Title: thrombospondin-related apical membrane protein (PBANKA_1433600), Plasmodium berghei

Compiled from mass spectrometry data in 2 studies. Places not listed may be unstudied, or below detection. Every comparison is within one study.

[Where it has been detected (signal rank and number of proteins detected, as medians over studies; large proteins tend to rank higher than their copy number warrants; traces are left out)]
* schizonts; no. 900 of 1800 (1 study)
* salivary gland (Anopheles gambiae with Plasmodium berghei); no. 2000 of 3000 (1 study)

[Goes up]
* Plasmodium berghei infection vs uninfected [salivary glands of adult female Anopheles gambiae mosquitoes]: quantified only in P. berghei infected (n=3)